ycdA, Uncharacterized lipoprotein YcdA in Bacillus subtilis

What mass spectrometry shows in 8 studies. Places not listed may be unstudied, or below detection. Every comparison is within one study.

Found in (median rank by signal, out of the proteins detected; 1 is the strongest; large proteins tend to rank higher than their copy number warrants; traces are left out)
• pellicle biofilm — rank 110 of 2500 (1 study)
• spores and germinating cells — rank 1000 of 1500 (1 study)
• cultured cells — rank 1100 of 1600 (5 studies, 120 to 1300)

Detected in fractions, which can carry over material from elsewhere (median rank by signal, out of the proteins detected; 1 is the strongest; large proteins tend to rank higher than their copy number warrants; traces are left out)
• cultured cells, cytosol — rank 100 of 1100 (1 study)

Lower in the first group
• cytosolic proteins of Bacillus subtilis 168 trp+ grown in Belitsky minimal medium; 1 mM diamide for 1 h vs untreated control: 1.8-fold (n=3)
• Bacillus subtilis PY79 cells with clean deletion of rsbRA-rsbS and all other stressosome components; 3% ethanol (60 min) vs untreated, in stressosome deletion strain: 1.9-fold (n=3)
• Bacillus subtilis PY79 cells with stop codons in rsbRA and rsbS and deletion of other stressosome components; 3% ethanol (60 min) vs untreated, in rsbRA/rsbS stop-codon strain: 2.1-fold (n=3)